## Staphylococcus aureus tarI1 (Ribitol-5-phosphate cytidylyltransferase 1) [Q2FK15]

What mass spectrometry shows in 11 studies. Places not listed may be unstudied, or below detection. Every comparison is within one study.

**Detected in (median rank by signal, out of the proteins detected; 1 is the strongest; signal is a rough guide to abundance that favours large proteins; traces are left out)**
* cultured cells  no. 180 of 1300 (10 studies, middle half 150 to 230)

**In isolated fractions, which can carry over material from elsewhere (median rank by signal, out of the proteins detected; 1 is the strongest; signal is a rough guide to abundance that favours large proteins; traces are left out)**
* cultured cells, cell surface  no. 150 of 560 (1 study)
* cultured cells, culture medium  no. 260 of 1400 (1 study)

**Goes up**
* Staphylococcus aureus USA300 Lac (JE2) cells | 6 µM L15 (5 h) vs DMSO | 1.6x (n=4)
* Staphylococcus aureus JE2 (MRSA) cultures grown on agar | growth on bovine serum vs growth on BHI | 1.8x (n=5)